I79_004785 Septin-9 in Cricetulus griseus

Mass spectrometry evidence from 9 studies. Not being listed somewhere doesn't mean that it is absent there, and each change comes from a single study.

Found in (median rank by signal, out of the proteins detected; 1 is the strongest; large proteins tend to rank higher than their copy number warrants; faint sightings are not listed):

* CHO-K1 cells	no. 380 of 3000 (5 studies, 98 to 630)
* CHO-K1GS cells	no. 510 of 4700 (1 study)
* V79 cells	no. 570 of 2200 (1 study)

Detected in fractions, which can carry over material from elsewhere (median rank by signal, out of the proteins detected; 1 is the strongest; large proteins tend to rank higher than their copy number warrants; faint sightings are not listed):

* CHO-K1 cells, microvesicles	no. 52 of 300 (1 study)
* CHO cells, subcellular fractions pooled	no. 410 of 4600 (1 study)
* CHO cells, culture medium	no. 270 of 1400 (1 study)

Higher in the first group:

* concentrated feed (hyperosmolality) vs control medium addition, day 6 [CHO DP-12 cells in fed-batch suspension culture, day 6]: 3.9x (n=4)
* concentrated feed (hyperosmolality) vs control medium addition, day 8 [CHO DP-12 cells in fed-batch suspension culture, day 8]: 1.7x (n=4)

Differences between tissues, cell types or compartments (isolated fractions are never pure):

* small extracellular vesicles vs microvesicles, logarithmic phase [Cricetulus griseus CHO-K1 cells]: quantified only in MV log phase (n=2)
* small extracellular vesicles vs microvesicles, late death phase [Cricetulus griseus CHO-K1 cells]: quantified only in MV late death (n=2)
* small extracellular vesicles vs soluble host cell protein, late death phase [Cricetulus griseus CHO-K1 cells]: quantified only in HCP late death (n=2)